== PPM1B, Protein phosphatase 1B, Bos taurus ==

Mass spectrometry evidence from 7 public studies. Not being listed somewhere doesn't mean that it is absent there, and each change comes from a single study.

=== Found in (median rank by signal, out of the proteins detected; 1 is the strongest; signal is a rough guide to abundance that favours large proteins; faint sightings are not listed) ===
oocytes — #500 of 840 (1 study)
arcuate nucleus — #1400 of 4300 (1 study)
sperm — #1100 of 2500 (1 study)
kidney — #1700 of 5200 (1 study)
testis — #1800 of 4400 (1 study)
anterior pituitary — #1800 of 3800 (1 study)
submandibular gland — #1700 of 3100 (1 study)